Danio rerio eci2 Enoyl-CoA delta isomerase 2 [A0A0R4IAH3]

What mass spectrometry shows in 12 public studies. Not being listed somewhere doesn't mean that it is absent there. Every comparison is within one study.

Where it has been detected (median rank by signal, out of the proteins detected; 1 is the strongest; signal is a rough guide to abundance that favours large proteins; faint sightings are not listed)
- ventricle | no. 98 of 5000 (1 study)
- atrium | no. 170 of 5300 (1 study)
- heart atrium | no. 120 of 830 (1 study)
- liver | no. 430 of 5200 (1 study)
- heart ventricle | no. 180 of 440 (1 study)
- embryo | no. 1400 of 7700 (1 study)
- larval trunk | no. 1200 of 5700 (1 study)
- larva | no. 1600 of 6000 (1 study)
- eye | no. 1200 of 2700 (1 study)
- gastrointestinal tract | no. 990 of 1700 (1 study)
- PAC2 cells | no. 2200 of 6400 (1 study)
- sperm | no. 2100 of 4700 (1 study)

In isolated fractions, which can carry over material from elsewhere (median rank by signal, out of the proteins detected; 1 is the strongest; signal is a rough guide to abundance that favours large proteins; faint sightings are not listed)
- skeletal muscle, mitochondria | no. 280 of 1100 (1 study)